**Rhodotorula toruloides RHTO_00306, Cell wall integrity signaling protein**

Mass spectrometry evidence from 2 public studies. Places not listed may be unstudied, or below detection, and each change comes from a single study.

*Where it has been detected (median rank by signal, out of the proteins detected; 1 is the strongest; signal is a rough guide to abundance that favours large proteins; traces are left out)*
- cultured cells | #1900 of 2800 (1 study)

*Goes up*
- 120 h stationary phase vs 48 h exponential phase, in Rhodotorula toruloides cells grown on xylose in batch bioreactors: 1.6-fold (n=3)
- 168 h late stationary phase vs 48 h exponential phase, in Rhodotorula toruloides cells grown on xylose in batch bioreactors: 1.8-fold (n=3)